# APN Aminopeptidase, Sus scrofa [A0A1P8VJR2]

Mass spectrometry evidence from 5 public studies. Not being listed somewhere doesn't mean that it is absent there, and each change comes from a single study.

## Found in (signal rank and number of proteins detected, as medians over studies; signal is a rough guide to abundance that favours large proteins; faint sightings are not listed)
* vocal fold  no. 910 of 1600 (1 study)

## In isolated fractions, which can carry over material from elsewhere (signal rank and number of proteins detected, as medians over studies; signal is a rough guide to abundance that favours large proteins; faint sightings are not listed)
* oviductal fluid, extracellular vesicles  no. 31 of 180 (1 study)
* seminal plasma, extracellular vesicles  no. 120 of 1400 (2 studies, 58 to 180)

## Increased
* 240 days vs 60 days of age, in backfat of Ningxiang barrow pigs: 1.6-fold (n=3)
* 360 days vs 60 days of age, in backfat of Ningxiang barrow pigs: 1.7-fold (n=3)